## I79_006898 – Uncharacterized protein KIAA1522 in Cricetulus griseus [G3H936]

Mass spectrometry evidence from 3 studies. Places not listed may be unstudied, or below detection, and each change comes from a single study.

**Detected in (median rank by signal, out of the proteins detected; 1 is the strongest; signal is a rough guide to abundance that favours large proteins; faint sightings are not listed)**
* CHO-K1 cells: rank 1300 of 3700 (2 studies, 1300 to 1400)
* CHO-K1GS cells: rank 3000 of 4700 (1 study)

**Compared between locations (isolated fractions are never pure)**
* small extracellular vesicles vs soluble host cell protein, late death phase, in Cricetulus griseus CHO-K1 cells: quantified only in HCP late death (n=2)